# TG 14:0_18:1_18:2

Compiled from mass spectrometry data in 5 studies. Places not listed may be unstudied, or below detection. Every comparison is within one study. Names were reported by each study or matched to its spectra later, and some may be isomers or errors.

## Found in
- whole body (Haemonchus contortus)  1 study
- MIA PaCa-2 cells (Homo sapiens)  1 study
- PANC-1 cells (Homo sapiens)  1 study
- white adipose tissue (Homo sapiens)  1 study
- retina (Mus musculus)  1 study
- CD8+ T cells (Mus musculus)  1 study